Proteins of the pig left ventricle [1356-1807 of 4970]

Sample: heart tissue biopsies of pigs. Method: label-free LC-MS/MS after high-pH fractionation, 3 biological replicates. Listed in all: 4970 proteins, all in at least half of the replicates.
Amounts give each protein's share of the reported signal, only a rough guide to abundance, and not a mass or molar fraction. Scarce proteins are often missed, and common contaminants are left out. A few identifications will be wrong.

rank,gene,name,abundance (ppm)
1356,ALDH18A1,"aldehyde dehydrogenase 18 family, member A1",68
1357,ENSSSCG00000026100,Acylphosphatase,67
1358,ENSSSCG00000023370,Uncharacterized protein,67
1359,TOP3B,topoisomerase (DNA) III beta,67
1360,GRSF1,G-rich RNA sequence binding factor 1,67
1361,ENSSSCG00000015939,Uncharacterized protein,67
1362,EIF3I,"eukaryotic translation initiation factor 3, subunit I",67
1363,NME1,"Sus scrofa non-metastatic cells 1, protein (NM23A) expressed in (NME1), mRNA.",67
1364,ATP6V1E1,Uncharacterized protein,67
1365,ENSSSCG00000021677,Uncharacterized protein,67
1366,MTX1,"Sus scrofa metaxin 1 (MTX1), nuclear gene encoding mitochondrial protein, mRNA.",66
1367,SRI,sorcin,66
1368,AFDN,"myeloid/lymphoid or mixed-lineage leukemia (trithorax homolog, Drosophila)",66
1369,MIA3,"melanoma inhibitory activity family, member 3",66
1370,ENSSSCG00000029762,,66
1371,ENSSSCG00000013994,"obscurin, cytoskeletal calmodulin and titin-interacting RhoGEF",66
1372,F9,coagulation factor IX,66
1373,SNX1,Uncharacterized protein,66
1374,PTCD3,pentatricopeptide repeat domain 3,66
1375,VPS4A,"Sus scrofa vacuolar protein sorting 4 homolog A (S. cerevisiae) (VPS4A), mRNA.",66
1376,RALA,v-ral simian leukemia viral oncogene homolog A (ras related),66
1377,WDR82,WD repeat domain 82,65
1378,HNRNPUL1,heterogeneous nuclear ribonucleoprotein U-like 1,65
1379,STK38L,Uncharacterized protein,65
1380,FAH,fumarylacetoacetate hydrolase (fumarylacetoacetase),65
1381,PPM1A,"protein phosphatase, Mg2+/Mn2+ dependent, 1A",65
1382,ATOX1,antioxidant 1 copper chaperone,65
1383,MRPL2,mitochondrial ribosomal protein L2,65
1384,DCTN3,Dynactin subunit 3,65
1385,NDUFAF6,"NADH dehydrogenase (ubiquinone) complex I, assembly factor 6",65
1386,VTN,"Sus scrofa vitronectin (VTN), mRNA.",65
1387,AHSA1,Uncharacterized protein,64
1388,MBNL1,muscleblind-like splicing regulator 1,64
1389,ENSSSCG00000016509,Uncharacterized protein,64
1390,GNPDA1,glucosamine-6-phosphate deaminase 1,64
1391,THOP1,thimet oligopeptidase 1,64
1392,MRPS5,mitochondrial ribosomal protein S5,64
1393,CDNF,cerebral dopamine neurotrophic factor,64
1394,ENSSSCG00000028634,Uncharacterized protein,64
1395,MRI1,methylthioribose-1-phosphate isomerase 1,64
1396,GJA1,"gap junction protein, alpha 1, 43kDa",64
1397,NARS,asparaginyl-tRNA synthetase,64
1398,ROCK1,"Rho-associated, coiled-coil containing protein kinase 1",64
1399,ENSSSCG00000016864,chromosome 5 open reading frame 51,64
1400,C7,complement component 7,64
1401,ARPC5L,"actin related protein 2/3 complex, subunit 5-like",64
1402,SNX9,sorting nexin 9,64
1403,DCPS,m7GpppX diphosphatase,64
1404,DHX15,DEAH (Asp-Glu-Ala-His) box helicase 15,63
1405,SH3KBP1,SH3-domain kinase binding protein 1,63
1406,ADPRHL2,ADP-ribosylhydrolase like 2,63
1407,LCLAT1,"Sus scrofa lysocardiolipin acyltransferase 1 (LCLAT1), mRNA.",63
1408,ENSSSCG00000008222,Uncharacterized protein,63
1409,SGTA,"small glutamine-rich tetratricopeptide repeat (TPR)-containing, alpha",63
1410,PSMD1,Uncharacterized protein,63
1411,GPHN,gephyrin,63
1412,AARS2,"alanyl-tRNA synthetase 2, mitochondrial",63
1413,LTF,lactotransferrin,63
1414,FAU,"Sus scrofa Finkel-Biskis-Reilly murine sarcoma virus (FBR-MuSV) ubiquitously expressed (FAU), mRNA.",63
1415,ECHDC1,Uncharacterized protein,63
1416,ENSSSCG00000029058,"Sus scrofa chromosome 10 open reading frame 116 ortholog (C14H10orf116), mRNA.",63
1417,IDE,insulin-degrading enzyme,63
1418,NUCB2,nucleobindin 2,63
1419,SF3B1,"splicing factor 3b, subunit 1, 155kDa",62
1420,PRKRA,"protein kinase, interferon-inducible double stranded RNA dependent activator",62
1421,TXN2,thioredoxin 2,62
1422,PTPA,"protein phosphatase 2A activator, regulatory subunit 4",62
1423,PRRC2C,proline-rich coiled-coil 2C,62
1424,ENSSSCG00000026787,"LSM1, U6 small nuclear RNA associated",62
1425,ARPC5,"Sus scrofa actin related protein 2/3 complex, subunit 5, 16kDa (ARPC5), mRNA.",62
1426,MPI,mannose phosphate isomerase,62
1427,FDXR,"NADPH:adrenodoxin oxidoreductase, mitochondrial",62
1428,MAP2K1,mitogen-activated protein kinase kinase 1,62
1429,HBS1L,HBS1-like translational GTPase,61
1430,ANPEP,"Sus scrofa alanyl (membrane) aminopeptidase (ANPEP), mRNA.",61
1431,ENSSSCG00000007369,junctophilin 2,61
1432,TPP1,tripeptidyl peptidase I,61
1433,RNF123,Uncharacterized protein,61
1434,MEMO1,mediator of cell motility 1,61
1435,GLRX,"Sus scrofa glutaredoxin (thioltransferase) (GLRX), mRNA.",61
1436,RBBP7,retinoblastoma binding protein 7,61
1437,PPOX,Orexin,61
1438,NDUFA11,Uncharacterized protein,60
1439,VPS35,vacuolar protein sorting 35 homolog (S. cerevisiae),60
1440,ENSSSCG00000014322,heterogeneous nuclear ribonucleoprotein A0,60
1441,EPB41L1,erythrocyte membrane protein band 4.1-like 1,60
1442,PTRH2,peptidyl-tRNA hydrolase 2,60
1443,EIF4A1,"Sus scrofa eukaryotic translation initiation factor 4A1 (EIF4A1), mRNA.",60
1444,SUMO2,Small ubiquitin-related modifier 2,60
1445,FAM120A,family with sequence similarity 120A,60
1446,ENSSSCG00000007738,Uncharacterized protein,60
1447,ENSSSCG00000023610,myristoylated alanine-rich protein kinase C substrate,60
1448,S100A8,protein S100-A8,60
1449,UBA3,ubiquitin-like modifier activating enzyme 3,60
1450,ENSSSCG00000017239,ribosomal protein L38,60
1451,ENSSSCG00000021595,Ras-related associated with diabetes,60
1452,UBAP2L,Uncharacterized protein,59
1453,GPX4,"Sus scrofa glutathione peroxidase 4 (phospholipid hydroperoxidase) (GPX4), mRNA.",59
1454,CSPG4,Uncharacterized protein,59
1455,MX2,interferon-induced GTP-binding protein Mx2,59
1456,ENSSSCG00000016330,Uncharacterized protein,59
1457,PITPNA,Uncharacterized protein,59
1458,SYNRG,"synergin, gamma",59
1459,RASIP1,Ras interacting protein 1,59
1460,PPM1B,Uncharacterized protein,59
1461,ENSSSCG00000025233,Uncharacterized protein,59
1462,PSMD12,"proteasome (prosome, macropain) 26S subunit, non-ATPase, 12",59
1463,ISCA2,iron-sulfur cluster assembly 2,59
1464,ENSSSCG00000022795,Uncharacterized protein,59
1465,LRG1,leucine-rich alpha-2-glycoprotein 1,59
1466,GFM2,"G elongation factor, mitochondrial 2",59
1467,ENSSSCG00000024247,"SH3 domain binding kinase family, member 2",59
1468,ABCF1,"Sus scrofa ATP-binding cassette, sub-family F (GCN20), member 1 (ABCF1), mRNA.",59
1469,SF3B2,"splicing factor 3b, subunit 2, 145kDa",58
1470,MRPL9,mitochondrial ribosomal protein L9,58
1471,ENSSSCG00000021493,Serine hydroxymethyltransferase,58
1472,SNTB2,"syntrophin, beta 2 (dystrophin-associated protein A1, 59kDa, basic component 2)",58
1473,MRPL28,mitochondrial ribosomal protein L28,58
1474,ARPC4,"actin related protein 2/3 complex, subunit 4, 20kDa",58
1475,CCDC124,coiled-coil domain containing 124,58
1476,DDOST,dolichyl-diphosphooligosaccharide--protein glycosyltransferase subunit (non-catalytic),58
1477,SF1,splicing factor 1,58
1478,KIAA0368,,58
1479,ENSSSCG00000026263,Uncharacterized protein,57
1480,UGDH,UDP-glucose 6-dehydrogenase,57
1481,ENSSSCG00000027544,Uncharacterized protein,57
1482,FASN,"Sus scrofa fatty acid synthase (FASN), mRNA.",57
1483,ENSSSCG00000028008,vesicle-associated membrane protein 3,57
1484,PNPT1,Uncharacterized protein,57
1485,CFI,complement factor I,57
1486,SMARCC2,Uncharacterized protein,57
1487,SMTN,smoothelin,57
1488,NAA10,"N(alpha)-acetyltransferase 10, NatA catalytic subunit",57
1489,PARVA,"parvin, alpha",57
1490,TSFM,"Ts translation elongation factor, mitochondrial",56
1491,ENSSSCG00000020788,,56
1492,SYNPO2L,synaptopodin 2-like,56
1493,L2HGDH,L-2-hydroxyglutarate dehydrogenase,56
1494,NASP,nuclear autoantigenic sperm protein (histone-binding),56
1495,CHD4,Chromodomain-helicase-DNA-binding protein 4,56
1496,RTN3,reticulon 3,56
1497,CMPK2,"cytidine monophosphate (UMP-CMP) kinase 2, mitochondrial",56
1498,UFD1,ubiquitin fusion degradation 1 like (yeast),56
1499,DNAJA1,"DnaJ (Hsp40) homolog, subfamily A, member 1",55
1500,CUL1,cullin 1,55
1501,CHMP4B,charged multivesicular body protein 4B,55
1502,APEH,"Sus scrofa N-acylaminoacyl-peptide hydrolase (APEH), mRNA.",55
1503,SLC25A5,ADP/ATP translocase 3,55
1504,ENSSSCG00000013364,Uncharacterized protein,55
1505,ENSSSCG00000022880,Uncharacterized protein,55
1506,FCN2,"Sus scrofa ficolin (collagen/fibrinogen domain containing lectin) 2 (hucolin) (FCN2), mRNA.",55
1507,PITPNB,"phosphatidylinositol transfer protein, beta",55
1508,ENSSSCG00000029988,P450 (cytochrome) oxidoreductase,55
1509,MLEC,malectin,55
1510,EIF1AY,,55
1511,WDR37,"Sus scrofa WD repeat domain 37 (WDR37), mRNA.",55
1512,PPME1,protein phosphatase methylesterase 1,55
1513,HCFC1,host cell factor C1,55
1514,ENSSSCG00000011955,PEST proteolytic signal containing nuclear protein,55
1515,neurolysin,Uncharacterized protein,55
1516,PPP2R5A,"protein phosphatase 2, regulatory subunit B, alpha",55
1517,RCN1,"reticulocalbin 1, EF-hand calcium binding domain",55
1518,PRUNE1,prune exopolyphosphatase,55
1519,NQO2,"NAD(P)H dehydrogenase, quinone 2",55
1520,PPM1F,"protein phosphatase, Mg2+/Mn2+ dependent, 1F",55
1521,ENO2,"enolase 2 (gamma, neuronal)",55
1522,PLEKHO1,"pleckstrin homology domain containing, family O member 1",54
1523,CCDC22,coiled-coil domain containing 22,54
1524,ENSSSCG00000020786,"guanine nucleotide binding protein (G protein), gamma 7",54
1525,EIF4E,Uncharacterized protein,54
1526,ENSSSCG00000022599,Uncharacterized protein,54
1527,EIF3L,"eukaryotic translation initiation factor 3, subunit L",54
1528,PITHD1,PITH (C-terminal proteasome-interacting domain of thioredoxin-like) domain containing 1,54
1529,ENSSSCG00000026446,"family with sequence similarity 136, member A",54
1530,Ssc.3881,Uncharacterized protein,54
1531,CLINT1,clathrin interactor 1,54
1532,ARPP-19,"Sus scrofa cAMP-regulated phosphoprotein (ARPP-19), mRNA.",54
1533,PTPN11,"protein tyrosine phosphatase, non-receptor type 11",54
1534,C4BPA,"complement component 4 binding protein, alpha",54
1535,UBCH5B,"Sus scrofa ubiquitin-conjugating enzyme E2D 2 (UBE2D2), mRNA.",54
1536,OPLAH,,54
1537,ENSSSCG00000029691,"coronin, actin binding protein, 1A",54
1538,PFKP,"phosphofructokinase, platelet",53
1539,CCDC142,Uncharacterized protein,53
1540,VPS13C,Uncharacterized protein,53
1541,RAB2B,"RAB2B, member RAS oncogene family",53
1542,XPO1,exportin 1,53
1543,KIF2A,kinesin heavy chain member 2A,53
1544,EIF3E,,53
1545,ALDH2,"Sus scrofa aldehyde dehydrogenase 2 family (mitochondrial) (ALDH2), nuclear gene encoding mitochondrial protein, mRNA.",53
1546,PPP1CB,"Sus scrofa protein phosphatase 1, catalytic subunit, beta isozyme (PPP1CB), mRNA.",53
1547,GCN1,GCN1 general control of amino-acid synthesis 1-like 1 (yeast),53
1548,ENSSSCG00000015632,cordon-bleu WH2 repeat protein,53
1549,PACS1,phosphofurin acidic cluster sorting protein 1,53
1550,APOB,Uncharacterized protein,53
1551,WNK4,cyclin N-terminal domain containing 1,53
1552,ENSSSCG00000022703,Uncharacterized protein,53
1553,CKAP5,cytoskeleton associated protein 5,53
1554,FBP1,"fructose-1,6-bisphosphatase 1",53
1555,MTA2,"metastasis associated 1 family, member 2",53
1556,EXOC7,exocyst complex component 7,53
1557,SWAP70,SWAP switching B-cell complex 70kDa subunit,52
1558,FAM98B,"family with sequence similarity 98, member B",52
1559,MTX2,"Sus scrofa metaxin 2 (MTX2), nuclear gene encoding mitochondrial protein, mRNA.",52
1560,MFAP5,microfibrillar associated protein 5,52
1561,RBM39,Uncharacterized protein,52
1562,ACAD8,,52
1563,MAPK14,mitogen-activated protein kinase 14,52
1564,NLRX1,NLR family member X1,52
1565,S100A11,Protein S100-A11,52
1566,ENSSSCG00000023194,Uncharacterized protein,52
1567,CNP,"2,3-cyclic nucleotide 3 phosphodiesterase",51
1568,LGMN,Uncharacterized protein,51
1569,RHEB,Ras homolog enriched in brain,51
1570,SAMM50,SAMM50 sorting and assembly machinery component,51
1571,RPL36A,Large ribosomal subunit protein eL42,51
1572,SERPING1,"Sus scrofa serpin peptidase inhibitor, clade G (C1 inhibitor), member 1 (SERPING1), mRNA.",51
1573,STAT3,"Sus scrofa signal transducer and activator of transcription 3 (acute-phase response factor) (STAT3), mRNA.",51
1574,BBS5,Uncharacterized protein,51
1575,SLC4A1,"solute carrier family 4 (anion exchanger), member 1 (Diego blood group)",51
1576,SIRT2,sirtuin 2,51
1577,CYP27A1,"Sus scrofa cytochrome P450, family 27, subfamily A, polypeptide 1 (CYP27A1), nuclear gene encoding mitochondrial protein, mRNA.",51
1578,TANC1,,51
1579,ENSSSCG00000027492,NFU1 iron-sulfur cluster scaffold,50
1580,PRPF8,pre-mRNA processing factor 8,50
1581,C10orf32,"Sus scrofa chromosome 10 open reading frame 32 ortholog (C14H10orf32), mRNA.",50
1582,BCKDHB,"Sus scrofa branched chain keto acid dehydrogenase E1, beta polypeptide (BCKDHB), nuclear gene encoding mitochondrial protein, mRNA.",50
1583,RBBP4,Uncharacterized protein,50
1584,ADCY6,Uncharacterized protein,50
1585,MYO18B,myosin XVIIIB,50
1586,KYAT1,"cysteine conjugate-beta lyase, cytoplasmic",50
1587,TNKS1BP1,"tankyrase 1 binding protein 1, 182kDa",50
1588,PLA2G7,"Sus scrofa phospholipase A2, group VII (platelet-activating factor acetylhydrolase, plasma) (PLA2G7), mRNA.",50
1589,FN3K,fructosamine 3 kinase,50
1590,AKAP9,A kinase (PRKA) anchor protein 9,50
1591,MAPKAPK2,,50
1592,ACP6,"acid phosphatase 6, lysophosphatidic",50
1593,RI,,50
1594,MTIF2,mitochondrial translational initiation factor 2,50
1595,SMC3,structural maintenance of chromosomes 3,50
1596,GBE1,Uncharacterized protein,50
1597,MRPL46,mitochondrial ribosomal protein L46,50
1598,XPO5,Uncharacterized protein,50
1599,AMBP,"Sus scrofa alpha-1-microglobulin/bikunin precursor (AMBP), mRNA.",50
1600,ENSSSCG00000024026,small ubiquitin-like modifier 3,50
1601,HCCS,holocytochrome c synthase,49
1602,SGCD,"sarcoglycan, delta (35kDa dystrophin-associated glycoprotein)",49
1603,API5,apoptosis inhibitor 5,49
1604,ENSSSCG00000030661,Uncharacterized protein,49
1605,CARS,cysteinyl-tRNA synthetase,49
1606,RARS,"Sus scrofa arginyl-tRNA synthetase (RARS), mRNA.",49
1607,MRPL39,,49
1608,TXNDC12,thioredoxin domain containing 12 (endoplasmic reticulum),49
1609,WDR92,Uncharacterized protein,49
1610,EFTUD2,elongation factor Tu GTP binding domain containing 2,49
1611,S100A12,"Sus scrofa S100 calcium binding protein A12 (S100A12), mRNA.",49
1612,ANKRD40,ankyrin repeat domain 40,49
1613,ENSSSCG00000021913,Uncharacterized protein,49
1614,ENSSSCG00000024953,mitochondrial ribosomal protein S23,49
1615,CNPY2,"Sus scrofa canopy 2 homolog (zebrafish) (CNPY2), mRNA.",49
1616,KANK3,KN motif and ankyrin repeat domains 3,49
1617,GIMAP4,"GTPase, IMAP family member 4",49
1618,SMYD5,SMYD family member 5,49
1619,QKI,"QKI, KH domain containing, RNA binding",49
1620,ENSSSCG00000000511,"RAB21, member RAS oncogene family",49
1621,RBM14,RNA binding motif protein 14,49
1622,WNK1,WNK lysine deficient protein kinase 1,49
1623,ENSSSCG00000028809,Uncharacterized protein,49
1624,VPS26A,vacuolar protein sorting 26 homolog A (S. pombe),48
1625,FLOT1,Flotillin-1,48
1626,MRPL3,mitochondrial ribosomal protein L3,48
1627,CA4,carbonic anhydrase IV,48
1628,ENSSSCG00000021732,beta-gamma crystallin domain containing 3,48
1629,ENSSSCG00000027840,Uncharacterized protein,48
1630,ENSSSCG00000020981,Uncharacterized protein,48
1631,OXSR1,,48
1632,AMT,aminomethyltransferase,48
1633,CPOX,coproporphyrinogen oxidase,48
1634,CTSA,cathepsin A,48
1635,ENSSSCG00000014103,secretory carrier membrane protein 1,47
1636,FOLH1B,folate hydrolase (prostate-specific membrane antigen) 1,47
1637,MYH11,"myosin, heavy chain 11, smooth muscle",47
1638,CTSZ,"Sus scrofa cathepsin Z (CTSZ), mRNA.",47
1639,NSUN2,"NOP2/Sun RNA methyltransferase family, member 2",47
1640,FTH1,"Sus scrofa ferritin, heavy polypeptide 1 (FTH1), mRNA.",47
1641,BUB3,BUB3 mitotic checkpoint protein,47
1642,LANCL1,Uncharacterized protein,47
1643,APPL2,"Sus scrofa amyloid beta (A4) precursor-like protein 2 (APLP2), mRNA.",47
1644,ENSSSCG00000013470,mitochondrial ribosomal protein S33,47
1645,MAP1S,microtubule-associated protein 1S,47
1646,BAG6,"Sus scrofa BCL2-associated athanogene 6 (BAG6), mRNA.",47
1647,PPP2R5C,"protein phosphatase 2, regulatory subunit B, gamma",47
1648,ENSSSCG00000007178,,47
1649,CDC5L,cell division cycle 5-like,47
1650,COBL,Uncharacterized protein,47
1651,ENSSSCG00000015887,Integrin beta,47
1652,PPIP5K2,,47
1653,CPNE1,"Sus scrofa copine I (CPNE1), mRNA.",46
1654,LRRC59,Uncharacterized protein,46
1655,ENSSSCG00000021213,thioredoxin-related transmembrane protein 1,46
1656,ATXN2,Uncharacterized protein,46
1657,ENSSSCG00000002780,tubulin polymerization-promoting protein family member 3,46
1658,TRNT1,"tRNA nucleotidyl transferase, CCA-adding, 1",46
1659,ENSSSCG00000029384,Uncharacterized protein,46
1660,CPB2,carboxypeptidase B2 (plasma),46
1661,ENSSSCG00000007749,Uncharacterized protein,46
1662,TMEM109,transmembrane protein 109,46
1663,ENSSSCG00000008580,peptidyl-tRNA hydrolase domain containing 1,46
1664,METAP2,Methionine aminopeptidase,46
1665,ENSSSCG00000020690,Uncharacterized protein,46
1666,UBE3A,ubiquitin protein ligase E3A,46
1667,FLOT2,flotillin 2,46
1668,OGT,"Sus scrofa O-linked N-acetylglucosamine (GlcNAc) transferase (UDP-N-acetylglucosamine:polypeptide-N-acetylglucosaminyl transferase) (OGT), mRNA.",46
1669,GART,"phosphoribosylglycinamide formyltransferase, phosphoribosylglycinamide synthetase, phosphoribosylaminoimidazole synthetase",46
1670,SH3GLB2,SH3-domain GRB2-like endophilin B2,46
1671,ENSSSCG00000010389,chromosome 10 open reading frame 71,46
1672,PEPD,,46
1673,RCN3,"reticulocalbin 3, EF-hand calcium binding domain",46
1674,TRIOBP,Uncharacterized protein,46
1675,ENSSSCG00000025065,Uncharacterized protein,46
1676,ALDH1L2,"aldehyde dehydrogenase 1 family, member L2",46
1677,KPNA3,importin subunit alpha-3,45
1678,KRAS,Kirsten rat sarcoma viral oncogene homolog,45
1679,CASP3,"caspase 3, apoptosis-related cysteine peptidase",45
1680,ENSSSCG00000017891,thioredoxin domain containing 17,45
1681,SCRN3,,45
1682,SLC27A1,"solute carrier family 27 (fatty acid transporter), member 1",45
1683,SERF2,"Sus scrofa small EDRK-rich factor 2 (SERF2), mRNA.",45
1684,RPS29,,45
1685,NMT1,N-myristoyltransferase 1,45
1686,STK26,,45
1687,ENSSSCG00000027519,myomesin 3,45
1688,BPNT1,"3(2), 5-bisphosphate nucleotidase 1",45
1689,TRMT112,tRNA methyltransferase 11-2 homolog (S. cerevisiae),45
1690,TARS,,45
1691,EFHD2,"EF-hand domain family, member D2",45
1692,TMX3,thioredoxin-related transmembrane protein 3,45
1693,ACTR1B,"ARP1 actin-related protein 1 homolog B, centractin beta (yeast)",45
1694,HSD17B12,hydroxysteroid (17-beta) dehydrogenase 12,45
1695,ENSSSCG00000026668,"histone cluster 1, H2bg",45
1696,MRRF,mitochondrial ribosome recycling factor,45
1697,RCSD1,RCSD domain containing 1,45
1698,CSNK2B,"Sus scrofa casein kinase 2, beta polypeptide (CSNK2B), mRNA.",45
1699,USP15,Ubiquitin carboxyl-terminal hydrolase,45
1700,EFHD1,"EF-hand domain family, member D1",45
1701,HCLS1,hematopoietic cell-specific Lyn substrate 1,44
1702,GORASP2,"golgi reassembly stacking protein 2, 55kDa",44
1703,PPP1R12C,"protein phosphatase 1, regulatory subunit 12C",44
1704,FN3KRP,fructosamine 3 kinase related protein,44
1705,RPAP1,RNA polymerase II associated protein 1,44
1706,GLUL,"Sus scrofa glutamate-ammonia ligase (GLUL), mRNA.",44
1707,SRP54,signal recognition particle 54kDa,44
1708,PBLD,phenazine biosynthesis-like protein domain containing,44
1709,BCLAF1,BCL2-associated transcription factor 1,44
1710,LXN,latexin,44
1711,OSBPL11,oxysterol binding protein-like 11,44
1712,ENSSSCG00000025669,Uncharacterized protein,44
1713,ENSSSCG00000020978,Uncharacterized protein,44
1714,P4HA1,"Sus scrofa prolyl 4-hydroxylase, alpha polypeptide I (P4HA1), mRNA.",44
1715,ARHGEF7,Uncharacterized protein,44
1716,NDUFC1,"Sus scrofa NADH dehydrogenase (ubiquinone) 1, subcomplex unknown, 1, 6kDa (NDUFC1), nuclear gene encoding mitochondrial protein, mRNA.",44
1717,C2H11orf58,chromosome 11 open reading frame 58,44
1718,CCDC51,coiled-coil domain containing 51,44
1719,RBP4,"Sus scrofa retinol binding protein 4, plasma (RBP4), mRNA.",44
1720,MRPL1,mitochondrial ribosomal protein L1,44
1721,CMBL,carboxymethylenebutenolidase homolog (Pseudomonas),44
1722,ENSSSCG00000018034,centromere protein V,44
1723,UMPS,uridine monophosphate synthetase,44
1724,CD93,CD93 molecule,44
1725,ENSSSCG00000010796,ubiquitin family domain containing 1,44
1726,ENSSSCG00000025813,small nuclear ribonucleoprotein D2 polypeptide 16.5kDa,44
1727,UBXN1,UBX domain protein 1,43
1728,COQ10B,coenzyme Q10 homolog B (S. cerevisiae),43
1729,SFXN4,sideroflexin 4,43
1730,SH3GL1,SH3-domain GRB2-like 1,43
1731,ENSSSCG00000028439,,43
1732,MRPL16,mitochondrial ribosomal protein L16,43
1733,CCDC93,coiled-coil domain containing 93,43
1734,SRP68,signal recognition particle 68kDa,43
1735,ENSSSCG00000029322,,43
1736,TMEM126A,transmembrane protein 126A,43
1737,TAPBP,TAP binding protein (tapasin),43
1738,PPP2R5D,"Sus scrofa protein phosphatase 2, regulatory subunit B, delta (PPP2R5D), mRNA.",43
1739,PDPR,Uncharacterized protein,43
1740,MRPL43,mitochondrial ribosomal protein L43,43
1741,VPS29,vacuolar protein sorting 29 homolog (S. cerevisiae),43
1742,ENSSSCG00000024863,Uncharacterized protein,43
1743,ENSSSCP00000021538,septin 10,43
1744,SCFD1,sec1 family domain containing 1,43
1745,MRPL40,mitochondrial ribosomal protein L40,43
1746,TUBG1,"tubulin, gamma 2",43
1747,ENSSSCG00000023126,,43
1748,USP9X,Ubiquitin carboxyl-terminal hydrolase,43
1749,TAMM41,"TAM41, mitochondrial translocator assembly and maintenance protein, homolog (S. cerevisiae)",43
1750,MRPL24,mitochondrial ribosomal protein L24,42
1751,DHODH,Uncharacterized protein,42
1752,ENSSSCG00000002972,Uncharacterized protein,42
1753,ENSSSCG00000025782,Uncharacterized protein,42
1754,TANGO2,transport and golgi organization 2 homolog (Drosophila),42
1755,MRPL13,mitochondrial ribosomal protein L13,42
1756,ATP2B1,,42
1757,ATL2,atlastin GTPase 2,42
1758,MX1,"Sus scrofa myxovirus (influenza virus) resistance 1, interferon-inducible protein p78 (mouse) (MX1), mRNA.",42
1759,EPS15L1,epidermal growth factor receptor pathway substrate 15-like 1,42
1760,ENSSSCG00000009788,density-regulated protein,42
1761,FDPS,"Sus scrofa farnesyl diphosphate synthase (FDPS), mRNA.",42
1762,AIP,aryl hydrocarbon receptor interacting protein,42
1763,PTPMT1,"protein tyrosine phosphatase, mitochondrial 1",42
1764,FAM129B,"family with sequence similarity 129, member B",42
1765,PDK2,"pyruvate dehydrogenase kinase, isozyme 2",42
1766,CNNM3,cyclin and CBS domain divalent metal cation transport mediator 3,42
1767,ENSSSCG00000002844,"phosphorylase kinase, beta",42
1768,KLHL31,kelch-like family member 31,42
1769,CIAPIN1,cytokine induced apoptosis inhibitor 1,42
1770,STRIP2,striatin interacting protein 2,42
1771,PRKAB2,"protein kinase, AMP-activated, beta 2 non-catalytic subunit",41
1772,ACIN1,apoptotic chromatin condensation inducer 1,41
1773,DCTN4,dynactin 4 (p62),41
1774,ENSSSCG00000003208,Uncharacterized protein,41
1775,THUMPD1,THUMP domain containing 1,41
1776,ENSSSCG00000023888,glutathione peroxidase 7,41
1777,ENSSSCG00000025429,Uncharacterized protein,41
1778,SELENOO,"Sus scrofa selenoprotein O (SELO), mRNA.",41
1779,ENSSSCG00000023818,mitochondrial ribosomal protein S27,41
1780,FAM49B,"family with sequence similarity 49, member B",41
1781,CD47,CD47 molecule,41
1782,ISCU,,41
1783,ENSSSCG00000022904,Uncharacterized protein,41
1784,FADD,protein FADD,41
1785,YTHDF2,"YTH domain family, member 2",41
1786,CUL2,cullin 2,41
1787,ENSSSCG00000010150,Uncharacterized protein,41
1788,ENSSSCG00000025596,"PPARGC1 and ESRR induced regulator, muscle 1",41
1789,G6PD,glucose-6-phosphate dehydrogenase,41
1790,TFG,TRK-fused gene,41
1791,ENSSSCG00000024216,mitochondrial elongation factor 1,41
1792,NEURL4,Uncharacterized protein,41
1793,PSMF1,"Sus scrofa proteasome (prosome, macropain) inhibitor subunit 1 (PI31) (PSMF1), mRNA.",41
1794,FKBP5,Uncharacterized protein,41
1795,RCN2,"reticulocalbin 2, EF-hand calcium binding domain",41
1796,ENSSSCG00000028133,poly-U binding splicing factor 60KDa,41
1797,CDK3,,41
1798,ARRB1,"arrestin, beta 1",41
1799,CTSC,cathepsin C,40
1800,GOLGA3,Uncharacterized protein,40
1801,ERO1A,"Sus scrofa ERO1-like (S. cerevisiae) (ERO1L), mRNA.",40
1802,ENSSSCG00000028414,mitochondrial inner membrane organizing system 1,40
1803,PDK3,Uncharacterized protein,40
1804,ENSSSCG00000027974,mitochondrial ribosomal protein L50,40
1805,ENSSSCG00000024776,small nuclear ribonucleoprotein polypeptide G,40
1806,MMAB,methylmalonic aciduria (cobalamin deficiency) cblB type,40
1807,ENSSSCG00000023091,Uncharacterized protein,40